## Salmo salar CO7 Complement component C7

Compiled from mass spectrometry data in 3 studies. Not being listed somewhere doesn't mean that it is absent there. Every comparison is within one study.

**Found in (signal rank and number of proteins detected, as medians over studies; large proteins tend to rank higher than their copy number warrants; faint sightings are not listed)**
• blood serum; #44 of 440 (1 study)
• blood plasma; #74 of 370 (1 study)
• pituitary gland; #2200 of 9400 (1 study)
• medulla oblongata; #2700 of 9100 (1 study)
• telencephalon; #3000 of 9700 (1 study)
• optic tectum; #3300 of 9400 (1 study)
• cerebellum; #3900 of 9300 (1 study)